== Homo sapiens SLC22A11 – Solute carrier family 22 member 11 ==

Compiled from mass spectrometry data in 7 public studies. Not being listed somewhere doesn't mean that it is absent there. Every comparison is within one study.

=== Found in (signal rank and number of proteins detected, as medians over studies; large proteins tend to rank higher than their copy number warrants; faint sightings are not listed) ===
* kidney cortex: no. 1300 of 6200 (1 study)
* placental villi: no. 1400 of 3200 (1 study)
* kidney: no. 1700 of 3900 (3 studies, 480 to 2200)
* placental villi (Homo sapiens with Zika virus): no. 1600 of 3200 (1 study)
* placenta barrier model: no. 2600 of 7000 (1 study)
* kidney tubulointerstitium: no. 3500 of 6800 (1 study)

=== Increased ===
* late-stage vs early-stage model, in bioprinted 3D vascularized placenta barrier tissue models made from primary human trophoblasts and stroma cells: 2.1-fold (n=3)